ykvY (Putative dipeptidase YkvY), Bacillus subtilis

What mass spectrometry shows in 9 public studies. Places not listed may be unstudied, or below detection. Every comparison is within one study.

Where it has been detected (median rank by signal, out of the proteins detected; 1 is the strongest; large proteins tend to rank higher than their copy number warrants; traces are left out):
• spores and germinating cells; rank 380 of 1500 (1 study)
• pellicle biofilm; rank 540 of 2500 (1 study)
• cultured cells; rank 580 of 1700 (6 studies, 160 to 730)
• spores; rank 590 of 1300 (1 study)

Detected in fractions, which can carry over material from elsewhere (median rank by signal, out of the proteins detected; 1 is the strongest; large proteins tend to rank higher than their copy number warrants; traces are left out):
• cultured cells, soluble fraction; rank 330 of 1700 (1 study)

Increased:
• Bacillus subtilis PY79 wild-type cells; 3% ethanol (60 min) vs untreated: 3.4× (n=3)
• Bacillus subtilis PY79 cells with clean deletion of rsbRA-rsbS and all other stressosome components; 3% ethanol (60 min) vs untreated, in stressosome deletion strain: 2.8× (n=3)
• Bacillus subtilis PY79 cells with stop codons in rsbRA and rsbS and deletion of other stressosome components; 3% ethanol (60 min) vs untreated, in rsbRA/rsbS stop-codon strain: 2.7× (n=3)
• Bacillus subtilis cultures grown in LB medium at 37 °C; 30 min at 54 °C vs before heat shock, wild type: 2.1× (n=3)
• Bacillus subtilis cultures grown in LB medium at 37 °C; 60 min at 54 °C vs before heat shock, wild type: 1.9× (n=3)
• Bacillus subtilis cultures grown in LB medium at 37 °C; ymcA deletion vs wild type, before heat shock: 2.2× (n=3)